## Scoc – Short coiled-coil protein, Rattus norvegicus

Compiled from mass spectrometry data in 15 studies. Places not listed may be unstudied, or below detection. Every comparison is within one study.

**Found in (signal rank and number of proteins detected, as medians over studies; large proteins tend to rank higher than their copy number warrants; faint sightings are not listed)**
- cortical neurons | rank 1300 of 4700 (1 study)
- bone marrow mesenchymal stromal cells | rank 2400 of 7300 (1 study)
- spleen | rank 1500 of 2600 (1 study)
- frontal cortex | rank 2300 of 4800 (1 study)
- brain | rank 1900 of 3100 (4 studies, 1200 to 2800)
- PC12 cells | rank 2300 of 3900 (1 study)
- hippocampus | rank 3500 of 8000 (3 studies, 3100 to 4800)
- cerebellar white matter | rank 3100 of 4900 (1 study)
- liver | rank 3200 of 4800 (2 studies, 1500 to 4800)
- cerebellum molecular layer | rank 3300 of 5100 (1 study)
- kidney | rank 4000 of 7600 (2 studies, 3200 to 4900)
- right ventricle | rank 3600 of 5300 (1 study)

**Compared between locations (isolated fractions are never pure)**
- liver vs brain — Rattus norvegicus — 4.3x lower (n=8, technical repeats)